**Os03g0656100 (Os03g0656100 protein) in Oryza sativa**

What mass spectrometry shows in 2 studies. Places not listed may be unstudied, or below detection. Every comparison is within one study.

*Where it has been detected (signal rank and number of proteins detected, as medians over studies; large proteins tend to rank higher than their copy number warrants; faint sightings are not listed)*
shoot (Oryza sativa with Rhizoctonia solani) | #2500 of 4300 (1 study)
shoot | #2700 of 4300 (1 study)
leaf | #4200 of 6200 (1 study)

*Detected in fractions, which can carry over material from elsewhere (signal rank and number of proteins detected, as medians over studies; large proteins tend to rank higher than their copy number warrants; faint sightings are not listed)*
shoot, extracellular vesicles | #730 of 3900 (1 study)